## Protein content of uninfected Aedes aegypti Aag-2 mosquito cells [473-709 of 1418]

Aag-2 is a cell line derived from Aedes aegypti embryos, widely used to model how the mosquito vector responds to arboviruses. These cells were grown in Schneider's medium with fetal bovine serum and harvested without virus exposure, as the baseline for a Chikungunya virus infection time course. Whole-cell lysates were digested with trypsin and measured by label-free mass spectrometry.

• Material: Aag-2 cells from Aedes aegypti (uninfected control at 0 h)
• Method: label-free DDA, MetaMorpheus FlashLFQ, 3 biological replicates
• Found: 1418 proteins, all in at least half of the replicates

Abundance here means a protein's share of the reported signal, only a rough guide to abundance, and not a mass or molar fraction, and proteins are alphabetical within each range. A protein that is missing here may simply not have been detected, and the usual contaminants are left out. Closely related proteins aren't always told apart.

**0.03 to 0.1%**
symbol	protein name
1.106763e+08	CCHC-type domain-containing protein
1.106765e+08	SAP domain-containing protein
1.106769e+08	Collagen IV NC1 domain-containing protein
1.10678e+08	Isocitrate dehydrogenase
2.368757e+07	Protein DDI1 homolog 2
2.368758e+07	Ubiquitin carboxyl-terminal hydrolase 7
2.368786e+07	Nop domain-containing protein
23687841	Nucleolar protein 56
5563659	Mannosyltransferase
5563664	Elongin-B
5563971	CHK kinase-like domain-containing protein
5564399	Myosin VI
5564429	CHK domain-containing protein
5564550	TRASH domain-containing protein
5564636	Eukaryotic translation initiation factor 4C
5564640	Uncharacterized protein
5564723	Fuse-binding protein-interacting repressor siahbp1
5564798	ATP synthase subunit d, mitochondrial
5565190	small monomeric GTPase
5565637	26S proteasome non-ATPase regulatory subunit 13
5565702	Uncharacterized protein
5565705	Uncharacterized protein
5565755	RNA helicase
5565854	Seryl-tRNA synthetase
5565869	Proteasome subunit alpha type
5565930	Pap-inositol-1,4-phosphatase
5566028	Uncharacterized protein
5566087	Chaperone protein DNAj
5566214	C2H2-type domain-containing protein
5566353	D-3-phosphoglycerate dehydrogenase
5567097	Uridine phosphorylase
5567100	Proteasome subunit alpha type
5567109	Programmed cell death protein 4
5567160	Programmed cell death protein 6
5567259	6-phosphogluconate dehydrogenase, decarboxylating
5567368	Coatomer subunit beta'
5567421	Uncharacterized protein
5567494	Mitochondrial import inner membrane translocase subunit
5567854	Acetyl-CoA carboxylase
5567972	Leucyl-tRNA synthetase
5568016	Splicing factor, arginine/serine-rich 1
5568141	Calcium-transporting ATPase
5568261	Uroporphyrinogen decarboxylase
5568308	N-terminal amino-acid N(alpha)-acetyltransferase NatA
5568431	Transient receptor potential cation channel protein painless
5568618	Protein phosphatase PP2A regulatory subunit A
5568652	Uncharacterized protein
5568734	BCL2-associated athanogene 6
5568784	Peroxiredoxin-5
5569097	Uncharacterized protein
5569117	Dihydrofolate reductase
5569166	Nucleolar protein 10
5569174	Uncharacterized protein
5569218	SUN domain-containing protein
5569333	Short/branched chain specific acyl-CoA dehydrogenase, mitochondrial
5569338	Actin-related protein 2/3 complex subunit
5569514	T-complex protein 1 subunit delta
5569520	Malate dehydrogenase
5569680	Uncharacterized protein
5569700	small monomeric GTPase
5569740	Moesin/ezrin/radixin homolog 1
5569945	Bleomycin hydrolase
5570090	RNA-binding protein
5570429	Thioredoxin domain-containing protein
5570534	K Homology domain-containing protein
5570663	Calcyphosine/tpp
5570746	Kinesin-like protein
5570786	Metalloprotease m41 ftsh
5570864	J domain-containing protein
5571150	ATP synthase subunit gamma
5571172	Presequence protease, mitochondrial
5571419	Dynamin-1-like protein
5571437	HTH La-type RNA-binding domain-containing protein
5571454	Uridine/cytidine kinase
5571541	Uncharacterized protein
5571557	Prolyl endopeptidase
5571642	Leucine aminopeptidase
5571722	Coronin
5571775	Carboxypeptidase
5571785	Elongation factor -1 beta,delta
5571809	Nuclear distribution protein C homolog
5571825	Uncharacterized protein
5571930	Transaldolase
5572265	RNA helicase
5572547	Alanine aminotransferase
5572600	Peptidyl-prolyl cis-trans isomerase
5572627	DnaJ homolog subfamily B member 11 precursor
5572643	COP9 signalosome complex subunit 4
5572730	MICOS complex subunit MIC60
5572735	small monomeric GTPase
5572759	Cytochrome B5 (cytb5)
5572845	Hsp90 chaperone protein kinase-targeting subunit
5573033	Xylulose kinase
5573116	Cytochrome P450
5573313	Uncharacterized protein
5573326	RNA helicase
5573395	Alpha-MPP
5573407	UV excision repair protein RAD23
5573411	Histidine--tRNA ligase
5573443	Peptidylprolyl isomerase
5573821	Cysteine desulfurase, mitochondrial
5573872	RNA helicase
5573963	Histone-lysine n-methyltransferase
5573968	ATP synthase subunit O, mitochondrial
5574048	RRM domain-containing protein
5574180	Delta-aminolevulinic acid dehydratase
5574348	AAEL002350-PA
5574385	Complement component
5574484	Proteasome subunit beta
5574515	Phosphate carrier protein, mitochondrial
5574747	HMG box domain-containing protein
5574815	ATP-dependent RNA helicase DDX1
5574862	Uncharacterized protein
5574912	Aspartate--tRNA ligase, cytoplasmic
5574978	Serine hydroxymethyltransferase
5575011	Choline-phosphate cytidylyltransferase a, b
5575395	Prohibitin, putative
5575417	DNA replication licensing factor MCM3
5575495	Uncharacterized protein
5575512	Uncharacterized protein
5575578	Uncharacterized protein
5575715	Elongation initiation factor 5C
5575718	V-type proton ATPase subunit E
5575837	Casein kinase II subunit alpha
5576007	Winged helix-turn-helix domain-containing protein
5576294	MYND-type domain-containing protein
5576370	Integrin beta
5576501	NADH-ubiquinone oxidoreductase 75 kDa subunit, mitochondrial
5576852	Phospholipase A(2)
5576934	Vesicle trafficking protein SEC22
5576957	Aminopeptidase
5577061	E2 ubiquitin-conjugating enzyme
5577180	Ubiquitin carboxyl-terminal hydrolase
5577322	Uncharacterized protein
5577411	Aldo-keto reductase
5577451	Uncharacterized protein
5577482	NADH-cytochrome b5 reductase
5577545	MIF4G domain-containing protein
5577678	Calcyclin-binding protein
5577809	Coproporphyrinogen oxidase
5577930	NADPH--cytochrome P450 reductase
5578121	Proteasome subunit beta
5578608	Caspar
5578622	AIR carboxylase
5578734	Eukaryotic translation initiation factor 6
5578796	Cytochrome b-c1 complex subunit Rieske, mitochondrial
5578884	Pre-mRNA-processing factor 39
5578918	Sorting nexin
5579045	Glutaredoxin-2, mitochondrial
5579176	Nucleoprotein TPR
5579214	Deoxynucleoside kinase domain-containing protein
5579263	Ubiquitin-conjugating enzyme E2
5579328	Dolichyl-diphosphooligosaccharide--protein glycosyltransferase subunit 2
5579456	AMP deaminase
5579466	non-specific serine/threonine protein kinase
5579656	Uncharacterized protein
5579816	Non-specific serine/threonine protein kinase
5579822	Lysosomal Pro-X carboxypeptidase
5580070	Obg-like ATPase 1
5580157	Glutaminyl-tRNA synthetase
5580315	Aconitate hydratase, mitochondrial
5580331	Adenylyl cyclase-associated protein
A0A0P6IZV0	Putative mitochondrial atp synthase epsilon chain
A0A6I8TMQ9	Cystatin
AAEL003161	Adenylosuccinate synthetase
AAEL003336	RNA-splicing ligase RtcB homolog
AAEL004347	Eukaryotic translation initiation factor 3 subunit M
AAEL006115	Eukaryotic translation initiation factor 3 subunit K
AAEL011789	Probable citrate synthase 2, mitochondrial
AAEL013144	Eukaryotic translation initiation factor 3 subunit I
AaeL_AAEL001462	protein-serine/threonine phosphatase
AaeL_AAEL004152	E2 ubiquitin-conjugating enzyme
AaeL_AAEL004977	AAEL004977-PA
AaeL_AAEL007565	AAEL007565-PA
AaeL_AAEL007799	AAEL007799-PA
AaeL_AAEL010361	Protein RER1
AaeL_AAEL011478	Dynein light chain
AaeL_AAEL011535	Pre-mRNA-processing factor 19
AaeL_AAEL011587	60S ribosomal protein L27
AaeL_AAEL012394	Glucosidase 2 subunit beta
AaeL_AAEL014379	AAEL014379-PA
AaeL_AAEL014639	AAEL014639-PA
Adk2	Adenylate kinase
GSTe2	glutathione transferase
TPX5	AAEL009051-PA

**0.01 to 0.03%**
gene	protein
1.10676e+08	Coatomer subunit epsilon
110678056	Aldehyde dehydrogenase (NAD(+))
5564249	Uncharacterized protein
5564603	DNA replication licensing factor MCM4
5564769	GrpE protein homolog
5564782	Prefoldin subunit 3
5565318	26S proteasome regulatory subunit RPN11
5565330	NAD(P)-binding domain-containing protein
5565689	Nicotinate phosphoribosyltransferase
5565748	GDP-D-mannose dehydratase
5565754	K Homology domain-containing protein
5565783	Peroxin-19
5566167	Uncharacterized protein
5566525	CTP synthase
5567583	Translational activator gcn1
5568430	Succinate--CoA ligase
5568499	Serine/threonine-protein phosphatase PGAM5, mitochondrial
5568555	Uncharacterized protein
5568612	STPR domain-containing protein
5568717	DEK C-terminal domain-containing protein
5570060	Uncharacterized protein
5570159	UMP-CMP kinase
5570205	Fumarate hydratase
5570237	Double-stranded RNA-binding protein zn72d
5570276	Citrate hydro-lyase
5570591	CWH43-like N-terminal domain-containing protein
5570792	Uncharacterized protein
5570843	Uncharacterized protein
5570895	Transcription elongation factor s-ii
5571511	Vesicle-fusing ATPase
5571745	Serine/threonine-protein phosphatase
5572992	28 kDa heat- and acid-stable phosphoprotein (PDGF-associated protein), putative
5573231	Caprin-1 dimerization domain-containing protein
5573452	Ubiquitin carboxyl-terminal hydrolase
5573753	26S proteasome regulatory subunit 7, psd7
5573894	F-actin-capping protein subunit beta
5574633	Mitochondrial glutamate carrier protein
5576101	Uncharacterized protein
5577327	GOLD domain-containing protein
5577484	Probable ATP-dependent RNA helicase spindle-E
5577613	2-deoxy-D-ribose 5-phosphate aldolase
5578184	H/ACA snoRNP protein NHP2
5579851	Low-density lipoprotein receptor relative with 11 ligand-binding repeats
5579977	NEDD8-activating enzyme E1 regulatory subunit
5580112	L-asparaginase
5580192	DNA topoisomerase I
5580330	Dolichyl-diphosphooligosaccharide--protein glycosyltransferase subunit 1
AAEL011136	ATPase ASNA1 homolog
AaeL_AAEL013536	40S ribosomal protein S27a
AaeL_AAEL017075	AAEL017075-PC
AaeL_AAEL017508	AAEL017508-PA
eIF3-S5	Eukaryotic translation initiation factor 3 subunit F